== ATP-dependent RNA helicase SUPV3L1, mitochondrial (Supv3l1) in Rattus norvegicus ==

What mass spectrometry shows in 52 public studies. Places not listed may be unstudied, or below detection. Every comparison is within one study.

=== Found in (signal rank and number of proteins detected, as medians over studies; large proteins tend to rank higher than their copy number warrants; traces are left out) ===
- bone marrow mesenchymal stromal cells  no. 920 of 7300 (1 study)
- frontal cortex  no. 900 of 6700 (1 study)
- heart left ventricle  no. 880 of 3300 (4 studies, 630 to 1200)
- lateral septum  no. 1100 of 3800 (1 study)
- heart  no. 1200 of 4200 (7 studies, 490 to 1600)
- left ventricle  no. 1500 of 5400 (1 study)
- atrial cardiomyocytes  no. 1500 of 4400 (1 study)
- right ventricle  no. 1700 of 5300 (1 study)
- NR8383 macrophages  no. 890 of 1300 (1 study)
- right atrium  no. 1900 of 5700 (1 study)
- left atrium  no. 1900 of 5600 (1 study)
- cardiomyocytes  no. 1900 of 5500 (1 study)
- R28 cells  no. 1700 of 4200 (1 study)
- kidney tubules  no. 2000 of 5900 (1 study)
- INS-1E cells  no. 2700 of 10000 (1 study)
- spermatocytes  no. 1800 of 4300 (1 study)
- glomerulus  no. 2200 of 6200 (1 study)
- spinal cord  no. 2100 of 5500 (4 studies, 1600 to 2900)
- kidney  no. 1900 of 4000 (4 studies, 1700 to 3400)
- neurointermediate lobe of pituitary  no. 2600 of 7400 (2 studies, 1900 to 3200)
- heart ventricle  no. 1400 of 2100 (1 study)
- cerebellum molecular layer  no. 2100 of 5100 (1 study)
- hippocampus  no. 2700 of 6800 (4 studies, 2100 to 3000)
- brain  no. 1900 of 3400 (2 studies, 1900 to 2000)
- testis  no. 1800 of 2900 (1 study)
- INS-1 832/13 cells  no. 2000 of 3200 (1 study)
- nucleus accumbens  no. 2700 of 5900 (2 studies, 1800 to 3600)
- cerebellar white matter  no. 2500 of 4900 (1 study)
- Sertoli cells  no. 2400 of 4400 (1 study)
- heart primordium  no. 3200 of 7200 (1 study)
- spermatids  no. 2500 of 4200 (1 study)
- liver  no. 2300 of 3500 (3 studies, 2300 to 2400)
- primitive heart tube  no. 3400 of 7100 (1 study)
- submandibular gland  no. 2700 of 4700 (1 study)
- prostate  no. 2500 of 3900 (1 study)
- INS-1 cells  no. 3100 of 5000 (1 study)
- cortical neurons  no. 3000 of 4700 (1 study)
- medial prefrontal cortex  no. 3000 of 4500 (1 study)
- trigeminal ganglion  no. 3100 of 4800 (1 study)
- cultured neuronal cells  no. 3800 of 6300 (1 study)
- NR8383 cells  no. 4200 of 6000 (1 study)

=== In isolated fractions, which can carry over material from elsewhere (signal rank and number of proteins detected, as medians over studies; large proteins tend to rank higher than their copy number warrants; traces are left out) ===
- frontal cortex, synaptosomes  no. 640 of 6700 (1 study)
- INS-1E cells, membranes  no. 1200 of 9300 (1 study)

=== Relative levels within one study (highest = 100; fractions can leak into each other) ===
- fractions of INS-1E cells: membranes 100, whole 35, nucleus 25

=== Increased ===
- membrane-enriched fraction of rat L6 myoblast cell line differentiated into myotubes | 7-day myotubes vs undifferentiated myoblasts | 1.4× (n=3)

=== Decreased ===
- angiotumoroids of primary rat breast tumor cells co-cultured with adipose-derived microvascular fragments in low-attachment culture vs spheroids of primary rat breast tumor cells grown in low-attachment culture | angiotumoroid (tumor cells plus microvascular fragments) vs tumor cell spheroid | 1.5× (n=4)

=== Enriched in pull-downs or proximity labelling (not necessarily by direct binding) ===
- RNA-interactome-capture pull-downs from cultured neonatal rat cardiomyocytes | UV crosslinked vs non-crosslinked, phenylephrine-treated cells | 14× (n=2)

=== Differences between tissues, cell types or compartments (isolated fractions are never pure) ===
- Rattus norvegicus INS-1E cells | membrane fraction vs total lysate | 2.3× higher (n=3)
- Rattus norvegicus | kidney vs lung | 3.9× higher (n=8, technical repeats)
- heart tissue of rats | left atrium vs left ventricle | 1.6× lower (n=3)